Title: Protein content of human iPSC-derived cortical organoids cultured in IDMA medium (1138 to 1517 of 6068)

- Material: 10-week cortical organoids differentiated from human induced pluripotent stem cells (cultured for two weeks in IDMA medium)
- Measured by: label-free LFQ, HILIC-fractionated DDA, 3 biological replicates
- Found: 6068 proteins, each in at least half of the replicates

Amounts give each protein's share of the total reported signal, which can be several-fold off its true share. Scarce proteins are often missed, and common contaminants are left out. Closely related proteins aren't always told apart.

symbol	protein	share (ppm)
ATP9A	Probable phospholipid-transporting ATPase IIA	170
FARP1	FERM, ARHGEF and pleckstrin domain-containing protein 1	170
VSNL1	Visinin-like protein 1	170
DNAJC11	DnaJ homolog subfamily C member 11	170
FUCA1	Tissue alpha-L-fucosidase	170
RFTN1	Raftlin	170
RPL18	Large ribosomal subunit protein eL18	170
VAPB	Vesicle-associated membrane protein-associated protein B/C	170
PSMD10	26S proteasome non-ATPase regulatory subunit 10	170
CDC37	Hsp90 co-chaperone Cdc37	170
MSH6	DNA mismatch repair protein Msh6	170
CPE	Carboxypeptidase E	170
MRPL3	Large ribosomal subunit protein uL3m	170
ATP2B4	Plasma membrane calcium-transporting ATPase 4	170
RTRAF	RNA transcription, translation and transport factor protein	170
BAG6	Large proline-rich protein BAG6	170
SRSF9	Serine/arginine-rich splicing factor 9	170
DNAJB11	DnaJ homolog subfamily B member 11	170
SQLE	Squalene monooxygenase	170
PRRT2	Proline-rich transmembrane protein 2	170
TFRC	Transferrin receptor protein 1	170
PCCA	Propionyl-CoA carboxylase alpha chain, mitochondrial	170
PSMD4	26S proteasome non-ATPase regulatory subunit 4	170
RAB3GAP2	Rab3 GTPase-activating protein non-catalytic subunit	170
GRM5	Metabotropic glutamate receptor 5	170
GLO1	Lactoylglutathione lyase	170
FERMT2	Fermitin family homolog 2	160
RPL29	Large ribosomal subunit protein eL29	160
ANK3	Ankyrin-3	160
STRN3	Striatin-3	160
OSBP	Oxysterol-binding protein 1	160
SAE1	SUMO-activating enzyme subunit 1	160
EPM2AIP1	EPM2A-interacting protein 1	160
SH3BGRL3	SH3 domain-binding glutamic acid-rich-like protein 3	160
RALGAPB	Ral GTPase-activating protein subunit beta	160
FNBP1L	Formin-binding protein 1-like	160
CNPY2	Protein canopy homolog 2	160
GOLGB1	Golgin subfamily B member 1	160
EDC4	Enhancer of mRNA-decapping protein 4	160
RABGAP1	Rab GTPase-activating protein 1	160
AP1M1	AP-1 complex subunit mu-1	160
TAOK1	Serine/threonine-protein kinase TAO1	160
PSMA2	Proteasome subunit alpha type-2	160
CAMSAP2	Calmodulin-regulated spectrin-associated protein 2	160
EXOC5	Exocyst complex component 5	160
BANF1	Barrier-to-autointegration factor	160
MMUT	Methylmalonyl-CoA mutase, mitochondrial	160
CD200	OX-2 membrane glycoprotein	160
CBX5	Chromobox protein homolog 5	160
SNRPD1	Small nuclear ribonucleoprotein Sm D1	160
SUCLG1	Succinate--CoA ligase [ADP/GDP-forming] subunit alpha, mitochondrial	160
MT-CO2	Cytochrome c oxidase subunit 2	160
ADSS2	Adenylosuccinate synthetase isozyme 2	160
SRSF10	Serine/arginine-rich splicing factor 10	160
NUDT21	Cleavage and polyadenylation specificity factor subunit 5	160
PPME1	Protein phosphatase methylesterase 1	160
RABEP1	Rab GTPase-binding effector protein 1	160
API5	Apoptosis inhibitor 5	160
GNAI1	Guanine nucleotide-binding protein G(i) subunit alpha-1	160
PRPF6	Pre-mRNA-processing factor 6	160
PIP4K2B	Phosphatidylinositol 5-phosphate 4-kinase type-2 beta	160
GSS	Glutathione synthetase	160
NACA	Nascent polypeptide-associated complex subunit alpha	160
PNN	Pinin	160
COX5A	Cytochrome c oxidase subunit 5A, mitochondrial	160
EXOC2	Exocyst complex component 2	160
RAB6B	Ras-related protein Rab-6B	160
RPS15A	Small ribosomal subunit protein uS8	160
ZYX	Zyxin	160
SEL1L	Protein sel-1 homolog 1	160
ARF6	ADP-ribosylation factor 6	160
ARSB	Arylsulfatase B	160
GPC1	Glypican-1	160
VAC14	Protein VAC14 homolog	160
DNAJC5	DnaJ homolog subfamily C member 5	160
RPL23A	Large ribosomal subunit protein uL23	160
PSMB7	Proteasome subunit beta type-7	160
LLGL1	Lethal(2) giant larvae protein homolog 1	160
GRIA2	Glutamate receptor 2	160
PAFAH1B3	Platelet-activating factor acetylhydrolase IB subunit alpha1	160
RCC2	Protein RCC2	160
IQSEC1	IQ motif and SEC7 domain-containing protein 1	160
RDX	Radixin	160
CARM1	Histone-arginine methyltransferase CARM1	160
PURB	Transcriptional regulator protein Pur-beta	160
SCAMP3	Secretory carrier-associated membrane protein 3	160
RBM8A	RNA-binding protein 8A	160
CAMK1D	Calcium/calmodulin-dependent protein kinase type 1D	160
CAT	Catalase	160
GPD1L	Glycerol-3-phosphate dehydrogenase 1-like protein	160
HGS	Hepatocyte growth factor-regulated tyrosine kinase substrate	150
POLR2B	DNA-directed RNA polymerase II subunit RPB2	150
CCDC88A	Girdin	150
PTPRD	Receptor-type tyrosine-protein phosphatase delta	150
PLPPR3	Phospholipid phosphatase-related protein type 3	150
TENM4	Teneurin-4	150
SCP2	Sterol carrier protein 2	150
B3GLCT	Beta-1,3-glucosyltransferase	150
GORASP2	Golgi reassembly-stacking protein 2	150
GSN	Gelsolin	150
CYRIA	CYFIP-related Rac1 interactor A	150
ARL6IP5	PRA1 family protein 3	150
CADM3	Cell adhesion molecule 3	150
LPL	Lipoprotein lipase	150
SNAP25	Synaptosomal-associated protein 25	150
CLCN6	H(+)/Cl(-) exchange transporter 6	150
FN3K	Fructosamine-3-kinase	150
PRXL2A	Peroxiredoxin-like 2A	150
CHCHD6	MICOS complex subunit MIC25	150
PITPNA	Phosphatidylinositol transfer protein alpha isoform	150
QARS1	Glutamine--tRNA ligase	150
LNPK	Endoplasmic reticulum junction formation protein lunapark	150
NAV1	Neuron navigator 1	150
RRM1	Ribonucleoside-diphosphate reductase large subunit	150
TRIM46	Tripartite motif-containing protein 46	150
MAT2A	S-adenosylmethionine synthase isoform type-2	150
MARK2	Serine/threonine-protein kinase MARK2	150
MBLAC2	Acyl-coenzyme A thioesterase MBLAC2	150
SNX2	Sorting nexin-2	150
DLG4	Disks large homolog 4	150
BUB3	Mitotic checkpoint protein BUB3	150
CRAT	Carnitine O-acetyltransferase	150
ATP6AP2	Renin receptor	150
RAB3GAP1	Rab3 GTPase-activating protein catalytic subunit	150
NAPG	Gamma-soluble NSF attachment protein	150
CMPK1	UMP-CMP kinase	150
TMED9	Transmembrane emp24 domain-containing protein 9	150
TXNDC5	Thioredoxin domain-containing protein 5	150
NCK2	Cytoplasmic protein NCK2	150
EFNB1	Ephrin-B1	150
MPRIP	Myosin phosphatase Rho-interacting protein	150
LY6H	Lymphocyte antigen 6H	150
USP10	Ubiquitin carboxyl-terminal hydrolase 10	150
CAPZA1	F-actin-capping protein subunit alpha-1	150
TPPP	Tubulin polymerization-promoting protein	150
BRSK1	Serine/threonine-protein kinase BRSK1	150
PC	Pyruvate carboxylase, mitochondrial	150
RPL7A	Large ribosomal subunit protein eL8	150
DDX19A	ATP-dependent RNA helicase DDX19A	150
DOCK3	Dedicator of cytokinesis protein 3	150
NPTN	Neuroplastin	150
CDS2	Phosphatidate cytidylyltransferase 2	150
MYCBP2	E3 ubiquitin-protein ligase MYCBP2	150
PRUNE1	Exopolyphosphatase PRUNE1	150
PHF24	PHD finger protein 24	150
GSTO1	Glutathione S-transferase omega-1	150
MTA2	Metastasis-associated protein MTA2	150
ADNP	Activity-dependent neuroprotector homeobox protein	150
LAMTOR1	Ragulator complex protein LAMTOR1	150
IGSF21	Immunoglobulin superfamily member 21	150
CNN3	Calponin-3	150
SNRNP40	U5 small nuclear ribonucleoprotein 40 kDa protein	150
RANGAP1	Ran GTPase-activating protein 1	150
ROCK2	Rho-associated protein kinase 2	150
STRBP	Spermatid perinuclear RNA-binding protein	150
SNRPA	U1 small nuclear ribonucleoprotein A	150
EIF3J	Eukaryotic translation initiation factor 3 subunit J	150
SEC16A	Protein transport protein Sec16A	150
SNU13	NHP2-like protein 1	150
DDX42	ATP-dependent RNA helicase DDX42	150
TCERG1	Transcription elongation regulator 1	150
HOMER1	Homer protein homolog 1	140
ACAD9	Complex I assembly factor ACAD9, mitochondrial	140
ENAH	Protein enabled homolog	140
HINT3	Adenosine 5'-monophosphoramidase HINT3	140
GOLGA3	Golgin subfamily A member 3	140
ATP5F1D	ATP synthase F(1) complex subunit delta, mitochondrial	140
PGM3	Phosphoacetylglucosamine mutase	140
ACADSB	Short/branched chain specific acyl-CoA dehydrogenase, mitochondrial	140
PFDN5	Prefoldin subunit 5	140
RAB5A	Ras-related protein Rab-5A	140
ATP1A2	Sodium/potassium-transporting ATPase subunit alpha-2	140
NAPB	Beta-soluble NSF attachment protein	140
TJP1	Tight junction protein 1	140
G6PD	Glucose-6-phosphate 1-dehydrogenase	140
WDR44	WD repeat-containing protein 44	140
PLXNB2	Plexin-B2	140
ELOC	Elongin-C	140
LIN7C	Protein lin-7 homolog C	140
GPC2	Glypican-2	140
IMPA1	Inositol monophosphatase 1	140
NSDHL	Sterol-4-alpha-carboxylate 3-dehydrogenase, decarboxylating	140
CELF2	CUGBP Elav-like family member 2	140
NRBP1	Nuclear receptor-binding protein	140
HTRA1	Serine protease HTRA1	140
SRGAP1	SLIT-ROBO Rho GTPase-activating protein 1	140
RBM12B	RNA-binding protein 12B	140
NDRG1	Protein NDRG1	140
RBM25	RNA-binding protein 25	140
MAPK3	Mitogen-activated protein kinase 3	140
MLEC	Malectin	140
EIF3D	Eukaryotic translation initiation factor 3 subunit D	140
ARRB1	Beta-arrestin-1	140
OCRL	Inositol polyphosphate 5-phosphatase OCRL	140
SESTD1	SEC14 domain and spectrin repeat-containing protein 1	140
CPNE6	Copine-6	140
UBE2I	SUMO-conjugating enzyme UBC9	140
NTRK2	BDNF/NT-3 growth factors receptor	140
KDM1A	Lysine-specific histone demethylase 1A	140
EIF1	Eukaryotic translation initiation factor 1	140
H2AX	Histone H2AX	140
EXOC7	Exocyst complex component 7	140
HIP1R	Huntingtin-interacting protein 1-related protein	140
FBXO21	F-box only protein 21	140
SNX4	Sorting nexin-4	140
POLR2A	DNA-directed RNA polymerase II subunit RPB1	140
SYNGAP1	Ras/Rap GTPase-activating protein SynGAP	140
VPS16	Vacuolar protein sorting-associated protein 16 homolog	140
AAK1	AP2-associated protein kinase 1	140
MAP7D1	MAP7 domain-containing protein 1	140
CFL2	Cofilin-2	140
ERLIN2	Erlin-2	140
FSD1	Fibronectin type III and SPRY domain-containing protein 1	140
PITPNB	Phosphatidylinositol transfer protein beta isoform	140
STAM	Signal transducing adapter molecule 1	140
RAB18	Ras-related protein Rab-18	140
TBC1D24	TBC1 domain family member 24	140
TIMM44	Mitochondrial import inner membrane translocase subunit TIM44	140
CBX3	Chromobox protein homolog 3	140
VAT1L	Synaptic vesicle membrane protein VAT-1 homolog-like	140
DENR	Density-regulated protein	140
SIN3A	Paired amphipathic helix protein Sin3a	140
SLC1A2	Excitatory amino acid transporter 2	140
RPL35A	Large ribosomal subunit protein eL33	140
PRRC2C	Protein PRRC2C	140
NDUFA13	NADH dehydrogenase [ubiquinone] 1 alpha subcomplex subunit 13	140
CORO2B	Coronin-2B	140
CUL5	Cullin-5	140
CYB5B	Cytochrome b5 type B	140
CAPN5	Calpain-5	130
DST	Dystonin	130
UBA3	NEDD8-activating enzyme E1 catalytic subunit	130
PPP2R5E	Serine/threonine-protein phosphatase 2A 56 kDa regulatory subunit epsilon isoform	130
SYN3	Synapsin-3	130
PIK3CB	Phosphatidylinositol 4,5-bisphosphate 3-kinase catalytic subunit beta isoform	130
SMU1	WD40 repeat-containing protein SMU1	130
LSM14A	Protein LSM14 homolog A	130
NLN	Neurolysin, mitochondrial	130
KIDINS220	Kinase D-interacting substrate of 220 kDa	130
RPS28	Small ribosomal subunit protein eS28	130
DPP7	Dipeptidyl peptidase 2	130
TNIK	TRAF2 and NCK-interacting protein kinase	130
FMNL2	Formin-like protein 2	130
GNA13	Guanine nucleotide-binding protein subunit alpha-13	130
SART3	Spliceosome associated factor 3, U4/U6 recycling protein	130
SPAG9	C-Jun-amino-terminal kinase-interacting protein 4	130
FRMD4A	FERM domain-containing protein 4A	130
NDRG3	Protein NDRG3	130
SCRIB	Protein scribble homolog	130
ATP6V1C1	V-type proton ATPase subunit C 1	130
FXR1	RNA-binding protein FXR1	130
UBE3A	Ubiquitin-protein ligase E3A	130
SARM1	NAD(+) hydrolase SARM1	130
TTYH3	Protein tweety homolog 3	130
CTPS2	CTP synthase 2	130
SYNE1	Nesprin-1	130
SKIC8	Superkiller complex protein 8	130
BAZ1B	Tyrosine-protein kinase BAZ1B	130
WDR7	WD repeat-containing protein 7	130
GRPEL1	GrpE protein homolog 1, mitochondrial	130
PCDH19	Protocadherin-19	130
PPM1E	Protein phosphatase 1E	130
EIF3C/EIF3CL	Eukaryotic translation initiation factor 3 subunit C	130
EIF4E	Eukaryotic translation initiation factor 4E	130
DNAJB1	DnaJ homolog subfamily B member 1	130
AGAP3	Arf-GAP with GTPase, ANK repeat and PH domain-containing protein 3	130
HADH	Hydroxyacyl-coenzyme A dehydrogenase, mitochondrial	130
ELAVL2	ELAV-like protein 2	130
ACSL3	Fatty acid CoA ligase Acsl3	130
GTF2F2	General transcription factor IIF subunit 2	130
KIF3A	Kinesin-like protein KIF3A	130
ACTR3B	Actin-related protein 3B	130
CCDC124	Coiled-coil domain-containing protein 124	130
RAB39B	Ras-related protein Rab-39B	130
FAM98B	Protein FAM98B	130
DYNLL2	Dynein light chain 2, cytoplasmic	130
SAR1A	Small COPII coat GTPase SAR1A	130
AKAP9	A-kinase anchor protein 9	130
SRP68	Signal recognition particle subunit SRP68	130
SMARCA4	SWI/SNF-related matrix-associated actin-dependent regulator of chromatin subfamily A member 4	130
CDK5	Cyclin-dependent kinase 5	130
KLC2	Kinesin light chain 2	130
TIAL1	Nucleolysin TIAR	130
TNKS1BP1	182 kDa tankyrase-1-binding protein	130
LRRC4B	Leucine-rich repeat-containing protein 4B	130
USP24	Ubiquitin carboxyl-terminal hydrolase 24	130
MADD	MAP kinase-activating death domain protein	130
CLTB	Clathrin light chain B	130
MPI	Mannose-6-phosphate isomerase	130
GAPVD1	GTPase-activating protein and VPS9 domain-containing protein 1	130
AMPD2	AMP deaminase 2	130
DUT	Deoxyuridine 5'-triphosphate nucleotidohydrolase, mitochondrial	130
GALNT2	Polypeptide N-acetylgalactosaminyltransferase 2	130
PRRC2A	Protein PRRC2A	130
NPLOC4	Nuclear protein localization protein 4 homolog	130
GNS	N-acetylglucosamine-6-sulfatase	130
TBC1D17	TBC1 domain family member 17	130
CHCHD3	MICOS complex subunit MIC19	130
HIP1	Huntingtin-interacting protein 1	130
RPS15	Small ribosomal subunit protein uS19	130
USP47	Ubiquitin carboxyl-terminal hydrolase 47	130
FTO	Alpha-ketoglutarate-dependent dioxygenase FTO	130
ANP32E	Acidic leucine-rich nuclear phosphoprotein 32 family member E	130
DECR1	2,4-dienoyl-CoA reductase [(3E)-enoyl-CoA-producing], mitochondrial	130
PDE2A	cGMP-dependent 3',5'-cyclic phosphodiesterase	130
ANOS1	Anosmin-1	130
UBE2D2	Ubiquitin-conjugating enzyme E2 D2	130
PMPCA	Mitochondrial-processing peptidase subunit alpha	130
GLDC	Glycine dehydrogenase (decarboxylating), mitochondrial	130
ACYP1	Acylphosphatase-1	130
RPS25	Small ribosomal subunit protein eS25	120
RBFOX2	RNA binding protein fox-1 homolog 2	120
EFNB3	Ephrin-B3	120
EDF1	Endothelial differentiation-related factor 1	120
ACAA2	3-ketoacyl-CoA thiolase, mitochondrial	120
COPS8	COP9 signalosome complex subunit 8	120
NUP214	Nuclear pore complex protein Nup214	120
PPM1A	Protein phosphatase 1A	120
APPL1	DCC-interacting protein 13-alpha	120
VPS4A	Vacuolar protein sorting-associated protein 4A	120
PRKCB	Protein kinase C beta type	120
RPS23	Small ribosomal subunit protein uS12	120
RPL18A	Large ribosomal subunit protein eL20	120
LAMP1	Lysosome-associated membrane glycoprotein 1	120
SYNM	Synemin	120
PALS2	Protein PALS2	120
SDHB	Succinate dehydrogenase [ubiquinone] iron-sulfur subunit, mitochondrial	120
RELCH	RAB11-binding protein RELCH	120
ARFGAP1	ADP-ribosylation factor GTPase-activating protein 1	120
UBXN6	UBX domain-containing protein 6	120
CCDC6	Coiled-coil domain-containing protein 6	120
PLXNC1	Plexin-C1	120
MFN2	Mitofusin-2	120
PDPK1/PDPK2P	3-phosphoinositide-dependent protein kinase 1	120
VBP1	Prefoldin subunit 3	120
SHMT2	Serine hydroxymethyltransferase, mitochondrial	120
FDFT1	Squalene synthase	120
FADS2	Acyl-CoA 6-desaturase	120
CTBP2	C-terminal-binding protein 2	120
EPS8	Epidermal growth factor receptor kinase substrate 8	120
ZNF207	BUB3-interacting and GLEBS motif-containing protein ZNF207	120
CLUH	Clustered mitochondria protein homolog	120
GABARAPL2	Gamma-aminobutyric acid receptor-associated protein-like 2	120
ABLIM1	Actin-binding LIM protein 1	120
DKC1	H/ACA ribonucleoprotein complex subunit DKC1	120
FGD4	FYVE, RhoGEF and PH domain-containing protein 4	120
VPS45	Vacuolar protein sorting-associated protein 45	120
PSMB6	Proteasome subunit beta type-6	120
DCTPP1	dCTP pyrophosphatase 1	120
CYB5A	Cytochrome b5	120
SUPT5H	Transcription elongation factor SPT5	120
HSD17B12	Very-long-chain 3-oxoacyl-CoA reductase	120
PNPLA8	Calcium-independent phospholipase A2-gamma	120
PRKCG	Protein kinase C gamma type	120
NIF3L1	NIF3-like protein 1	120
MAPK8IP3	C-Jun-amino-terminal kinase-interacting protein 3	120
STT3B	Dolichyl-diphosphooligosaccharide--protein glycosyltransferase subunit STT3B	120
ERO1A	ERO1-like protein alpha	120
PCYT2	Ethanolamine-phosphate cytidylyltransferase	120
PLCL2	Inactive phospholipase C-like protein 2	120
ECI2	Enoyl-CoA delta isomerase 2	120
AASDHPPT	L-aminoadipate-semialdehyde dehydrogenase-phosphopantetheinyl transferase	120
MPST	3-mercaptopyruvate sulfurtransferase	120
AGL	Glycogen debranching enzyme	120
ZNF326	DBIRD complex subunit ZNF326	120
NLGN4X/NLGN4Y	Neuroligin-4, X-linked	120
PURA	Transcriptional activator protein Pur-alpha	120
RBM39	RNA-binding protein 39	120
AKT1	RAC-alpha serine/threonine-protein kinase	120
NECTIN1	Nectin-1	120
SNRPA1	U2 small nuclear ribonucleoprotein A'	120
AGFG1	Arf-GAP domain and FG repeat-containing protein 1	120
FXR2	RNA-binding protein FXR2	120
VPS13C	Intermembrane lipid transfer protein VPS13C	120
TRNT1	CCA tRNA nucleotidyltransferase 1, mitochondrial	120
SORBS1	Sorbin and SH3 domain-containing protein 1	120
TSG101	Tumor susceptibility gene 101 protein	120
GRIPAP1	GRIP1-associated protein 1	120
MRPL13	Large ribosomal subunit protein uL13m	120
PFAS	Phosphoribosylformylglycinamidine synthase	120